**Homo sapiens COMMD8 (COMM domain-containing protein 8) [Q9NX08] (entries 1 to 211 of 422)**

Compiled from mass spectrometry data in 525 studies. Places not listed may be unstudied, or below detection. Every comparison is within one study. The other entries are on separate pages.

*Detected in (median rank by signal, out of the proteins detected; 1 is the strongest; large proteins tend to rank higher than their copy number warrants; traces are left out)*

2-cell embryo; no. 460 of 6100 (1 study)
germinal vesicle oocytes; no. 520 of 6000 (1 study)
cultured adipocytes; no. 790 of 6000 (1 study)
blastocyst; no. 900 of 5800 (1 study)
patient-derived glioblastoma cells; no. 910 of 4100 (1 study)
143B cells; no. 960 of 4500 (1 study)
cultured breast cell line; no. 1400 of 6900 (1 study)
Mast97 cells; no. 1900 of 8700 (1 study)
lymphoma cell lines; no. 2000 of 9100 (1 study)
MAST109 cells; no. 2000 of 8700 (1 study)
organotypic epidermis; no. 1800 of 6700 (1 study)
oocytes; no. 1000 of 1900 (1 study)
KCNR cells; no. 2100 of 8700 (1 study)
CHME3 cells; no. 1400 of 3800 (1 study)
peripheral blood leukocytes; no. 1500 of 4100 (1 study)
MDA-MB-436 cells; no. 970 of 1600 (1 study)
circulating osteoprogenitor cells; no. 1300 of 2900 (1 study)
neutrophils; no. 1600 of 4100 (2 studies, 1400 to 1800)
HCT-15 cells; no. 1900 of 5900 (2 studies, 440 to 3400)
A549-ACE2 cells (Homo sapiens with Severe acute respiratory syndrome-related coronavirus); no. 1900 of 5700 (1 study)
SeAx cells; no. 1500 of 3500 (1 study)
HMEC-1 cells; no. 1500 of 3300 (1 study)
A549-ACE2 cells (Homo sapiens with Severe acute respiratory syndrome coronavirus 2); no. 2000 of 5700 (1 study)
IMR-90 cells; no. 2200 of 7500 (1 study)
bronchoalveolar lavage fluid; no. 1800 of 4600 (1 study)
AML blasts; no. 1800 of 5000 (1 study)
A549-ACE2 cells; no. 2000 of 5700 (1 study)
dental pulp stem cells; no. 1800 of 4400 (1 study)
mobilized peripheral blood CD34+ cells; no. 2400 of 8300 (1 study)
SK-OV-3 cells; no. 1700 of 3900 (1 study)
diffuse intrinsic pontine glioma cells; no. 1400 of 2600 (1 study)
BJ fibroblasts; no. 1400 of 2500 (1 study)
LGG275 astrocytoma cells; no. 2000 of 5300 (1 study)
AMO-1 cells; no. 2000 of 5300 (1 study)
HMy2.C1R cells; no. 2500 of 7700 (1 study)
U2OS cells; no. 2300 of 6400 (15 studies, middle half 1900 to 2900)
chronic lymphocytic leukemia cells; no. 1600 of 3000 (1 study)
leukemic stem/progenitor cells; no. 2500 of 7800 (1 study)
stem cell-derived islets; no. 2000 of 4700 (1 study)
cancer-associated fibroblasts; no. 2300 of 6400 (1 study)
iPSC-derived macrophages; no. 2800 of 9100 (1 study)
KGN cells; no. 1900 of 4200 (2 studies, 1800 to 2000)
HCA2 fibroblasts; no. 1300 of 2000 (1 study)
epidermis of skin equivalent; no. 1800 of 3700 (1 study)
iPSC-derived microglia; no. 1600 of 3100 (3 studies, 1400 to 3100)
endothelial colony forming cells; no. 2700 of 8300 (1 study)
QBI-293 cells; no. 2500 of 7000 (1 study)
colon organoids; no. 2500 of 6800 (1 study)
coronary artery smooth muscle cells; no. 1800 of 3600 (2 studies, 1400 to 2100)
U-87 MG cells; no. 2700 of 7900 (2 studies, 1900 to 3400)
peripheral blood leukemia cells; no. 2300 of 5600 (3 studies, 2200 to 2400)
synovial fibroblasts; no. 1900 of 4100 (2 studies, 1300 to 2600)
hTERT RPE-1 cells; no. 2700 of 7800 (2 studies, 2200 to 3200)
Ewing sarcoma cells; no. 2600 of 7300 (1 study)
kidney endothelial cells; no. 2800 of 8500 (1 study)
cancer cell lines; no. 2600 of 6900 (2 studies, 2300 to 2900)
MV4-11 cells; no. 2500 of 6300 (4 studies, 2000 to 4000)
cholangiocytes; no. 2700 of 7500 (1 study)
Huh7 xenograft tumor (Homo sapiens with Mus musculus); no. 2100 of 4400 (1 study)
gingival fibroblasts (Homo sapiens with Human alphaherpesvirus 1); no. 2200 of 5200 (1 study)
bone marrow mesenchymal progenitor cells; no. 1800 of 3500 (1 study)
glioblastoma cells; no. 2900 of 8700 (2 studies, 2900 to 3000)
aortic endothelial cells; no. 2900 of 8600 (1 study)
lung endothelial cells; no. 2900 of 8500 (1 study)
blood neutrophils; no. 2000 of 3900 (4 studies, 1700 to 2400)
dermal fibroblasts; no. 2400 of 5800 (3 studies, 2000 to 3600)
peripheral blood AML blasts; no. 2400 of 5500 (1 study)
Jurkat cells; no. 2500 of 6200 (11 studies, middle half 2000 to 3200)
dermal microvascular endothelial cells; no. 2600 of 6500 (1 study)
brain endothelial cells; no. 3000 of 8500 (1 study)
skin fibroblasts; no. 2200 of 4500 (5 studies, 1200 to 3000)
teratoma; no. 1900 of 3400 (1 study)
liver endothelial cells; no. 3000 of 8400 (1 study)
cardiac endothelial cells; no. 3000 of 8400 (1 study)
blood outgrowth endothelial cells; no. 3000 of 8300 (1 study)
H1792 cells; no. 1800 of 2900 (1 study)
THP-1 macrophages; no. 2400 of 5600 (3 studies, 2300 to 4200)
colorectal cancer organoids; no. 2600 of 6300 (2 studies)
SKOV3-IP1 cells; no. 2600 of 6300 (1 study)
DLD-1 cells; no. 2600 of 6400 (4 studies, 1800 to 3300)
A549 cells (Homo sapiens with Influenza A virus); no. 2800 of 7300 (2 studies, 1900 to 3700)
monocytes (Homo sapiens with Zika virus); no. 1800 of 2800 (1 study)
Expi293F cells; no. 1900 of 3400 (1 study)
OMM2.5 cells; no. 1900 of 3400 (1 study)
telencephalic organoids; no. 2500 of 5900 (1 study)
colon cancer cells; no. 2600 of 6100 (1 study)
hESC-derived organoids; no. 2800 of 7200 (1 study)
lung microvascular endothelial cells; no. 2300 of 4600 (1 study)
adipose-derived stem cells; no. 1900 of 3100 (1 study)
stratum corneum; no. 2000 of 3500 (1 study)
monocytes; no. 1800 of 2800 (1 study)
bone marrow mesenchymal stromal cells; no. 2600 of 5800 (1 study)
LM2 cells; no. 2900 of 7400 (1 study)
OPM-2 cells; no. 3000 of 8100 (1 study)
RPE1 cells; no. 1900 of 3000 (3 studies, 1700 to 1900)
mitral valve; no. 1900 of 3000 (1 study)
OKF6/TERT1 cells; no. 2200 of 4100 (1 study)
GAMG cells; no. 2900 of 7000 (2 studies, 2700 to 3000)
HGEK-16 gingival keratinocytes (Homo sapiens with Aggregatibacter aphrophilus); no. 2000 of 3300 (1 study)
NB4 cells; no. 2400 of 4900 (2 studies, 1600 to 3200)
HUVEC; no. 3200 of 8500 (3 studies, 2000 to 5000)
U1 cells (Homo sapiens with Human immunodeficiency virus 1); no. 2800 of 6400 (1 study)
N/TERT keratinocytes; no. 2400 of 4700 (1 study)
Kasumi-1 cells; no. 2500 of 5200 (2 studies, 1800 to 3200)
SaOS-2 cells; no. 2600 of 5400 (2 studies, 2400 to 2800)
skin organoid epidermis; no. 2900 of 7100 (1 study)
HL-60 cells; no. 2700 of 5700 (3 studies, 1800 to 3100)
HGEK-16 gingival keratinocytes (Homo sapiens with Aggregatibacter actinomycetemcomitans); no. 2000 of 3300 (1 study)
MCF7 cells; no. 2800 of 6400 (14 studies, middle half 2600 to 4000)
Panc-1 cells; no. 3000 of 7200 (4 studies, 2300 to 4000)
keratinocytes; no. 2200 of 4000 (3 studies, 2200 to 2300)
VCaP cells; no. 3000 of 7100 (1 study)
BEAS-2B cells; no. 2600 of 5100 (2 studies, 1700 to 3400)
HGEK-16 gingival keratinocytes; no. 2000 of 3100 (1 study)
cortical organoids; no. 2800 of 6100 (1 study)
A549 cells (Homo sapiens with Influenza B virus); no. 2600 of 5300 (1 study)
Flp-In 293 cells; no. 3200 of 7700 (1 study)
NCI-H23 cells; no. 2700 of 5400 (2 studies, 1200 to 4100)
HGEK-16 gingival keratinocytes (Homo sapiens with Aggregatibacter aphrophilus with Aggregatibacter actinomycetemcomitans); no. 2100 of 3300 (1 study)
tumor pericytes; no. 2700 of 5600 (1 study)
H1299 cells; no. 3200 of 7500 (2 studies, 2300 to 4000)
AML cells; no. 2900 of 6300 (2 studies, 2500 to 3300)
melanoma cells; no. 2900 of 6100 (2 studies, 2500 to 3300)
TIG-3 cells; no. 3000 of 6700 (1 study)
lung adenocarcinoma cells; no. 3100 of 7100 (2 studies, 2500 to 3700)
SQ20B cells; no. 2100 of 3200 (1 study)
brainstem organoids; no. 2000 of 3000 (1 study)
monocyte-derived macrophages; no. 2900 of 5700 (4 studies, 2500 to 3300)
coronary artery endothelial cells; no. 2600 of 4800 (2 studies, 2500 to 2700)
A2780 cells; no. 3300 of 7600 (2 studies, 2600 to 4000)
NCI-H1650 cells; no. 2200 of 3300 (1 study)
memory T cells; no. 2800 of 5500 (1 study)
SK-N-BE(2) cells; no. 2800 of 5600 (1 study)
CCRF-CEM cells; no. 2300 of 3600 (1 study)
HUVEC-CS cells; no. 3000 of 5900 (1 study)
iPSC-derived myoblasts; no. 2900 of 5700 (1 study)
kidney tubular epithelial cells; no. 3700 of 9200 (1 study)
MRC-5 cells; no. 2600 of 4700 (2 studies, 1300 to 4000)
BeWo b30 cells; no. 2400 of 4000 (1 study)
mesenchymal stem cells; no. 3200 of 6900 (2 studies, 2700 to 3700)
pelvis; no. 2900 of 5400 (1 study)
H4 cells; no. 2800 of 5100 (1 study)
cerebral organoids; no. 3300 of 7300 (2 studies, 2800 to 3800)
SD-1 cells; no. 3000 of 5700 (1 study)
U937 cells; no. 3000 of 5800 (5 studies, 1300 to 4300)
lentoid bodies; no. 3700 of 8700 (1 study)
JeKo-1 cells; no. 2900 of 5500 (1 study)
low-grade serous ovarian carcinoma cell lines; no. 2900 of 5500 (1 study)
RC-K8 cells; no. 3500 of 7800 (1 study)
AC16 cells; no. 3200 of 6500 (2 studies, 3200 to 3300)
granulosa cells; no. 2500 of 4000 (2 studies, 2200 to 2800)
LNCaP AI cells; no. 3300 of 6700 (1 study)
left atrium; no. 2900 of 5300 (1 study)
RCC4 cells; no. 3200 of 6300 (1 study)
A431/CCKBR cells; no. 2400 of 3500 (1 study)
heart left ventricle; no. 3300 of 6800 (2 studies, 2900 to 3700)
hepatic progenitor cells; no. 2300 of 3400 (1 study)
A549 cells; no. 3400 of 7400 (12 studies, middle half 2600 to 4200)
P12-ICHIKAWA cells; no. 2300 of 3300 (1 study)
ECRF24 cells; no. 2300 of 3300 (1 study)
MelJuSo cells; no. 3300 of 6700 (1 study)
Caco-2 cells (Homo sapiens with Severe acute respiratory syndrome coronavirus 2); no. 2700 of 4500 (1 study)
Caco-2 cells; no. 2800 of 4900 (4 studies, 1900 to 3600)
LS1034 cells; no. 3600 of 7900 (1 study)
Mono-Mac-6 cells; no. 3100 of 6000 (1 study)
urinary bladder; no. 2700 of 4600 (1 study)
skin-derived mast cells; no. 2600 of 4100 (1 study)
OCI-AML5 cells; no. 3100 of 5900 (1 study)
A375R cells; no. 3100 of 5600 (1 study)
BT40 cells; no. 2800 of 4600 (1 study)
Hs 578T cells; no. 3100 of 5600 (2 studies, 2400 to 3700)
LPS141 cells; no. 3300 of 6600 (1 study)
iPSC-derived neuronal cells; no. 3600 of 7600 (1 study)
CD34+ bone marrow cells; no. 2600 of 4100 (1 study)
EBC-1 cells; no. 3400 of 7100 (1 study)
SKM-1 cells; no. 3200 of 6000 (1 study)
RH36 cells; no. 2700 of 4300 (1 study)
naive T cells; no. 3000 of 5400 (1 study)
Merkel cell carcinoma xenograft tumor (Homo sapiens with Mus musculus); no. 4200 of 11000 (1 study)
BJ-5ta cells; no. 3300 of 6400 (1 study)
MM.1S cells; no. 3200 of 5900 (7 studies, 1400 to 4600)
right atrium; no. 3000 of 5300 (1 study)
LOUCY cells; no. 2500 of 3600 (1 study)
exocrine pancreas; no. 3200 of 5800 (2 studies, 1700 to 4600)
BT-474 cells; no. 3700 of 8000 (2 studies, 3400 to 4100)
HepG2 cells; no. 3400 of 6700 (9 studies, middle half 3100 to 4200)
NCI-H2030 cells; no. 3200 of 5600 (2 studies, 2900 to 3400)
RKO cells; no. 3400 of 6700 (2 studies, 2800 to 4100)
differentiated neural progenitor cells; no. 3200 of 5900 (1 study)
1321N1 cells; no. 4400 of 11000 (1 study)
esophagus; no. 3300 of 6000 (1 study)
SK-N-BE(2) cells (Homo sapiens with Human alphaherpesvirus 3); no. 3200 of 5600 (1 study)
HAP1 cells; no. 3500 of 7100 (9 studies, middle half 2600 to 4100)
CD34+ hematopoietic stem/progenitor cells; no. 3500 of 7000 (1 study)
left ventricle; no. 2900 of 4700 (4 studies, 2600 to 4600)
hippocampus; no. 2900 of 4800 (1 study)
colon; no. 3200 of 5800 (2 studies)
fibroblasts; no. 3600 of 7000 (4 studies, 3100 to 4400)
pancreatic stellate cells; no. 2800 of 4200 (1 study)
THP-1 cells; no. 3300 of 6000 (5 studies, 2400 to 4000)
LP-1 cells; no. 3800 of 8100 (1 study)
glioma stem cells; no. 3900 of 8500 (2 studies, 2600 to 5300)
jejunal mucosa; no. 3400 of 6400 (1 study)
hepatocytes; no. 2900 of 4500 (1 study)
iPSC-derived cardiomyocytes; no. 3400 of 6400 (4 studies, 2200 to 5200)
colorectal tumor; no. 4300 of 10000 (1 study)
PNT1A cells; no. 3100 of 5300 (1 study)
LM3 cells; no. 3100 of 5300 (1 study)
macrophages; no. 2700 of 3900 (1 study)
HEK293 Flp-In cells; no. 4000 of 8400 (1 study)
bronchial epithelial cells; no. 3200 of 5500 (1 study)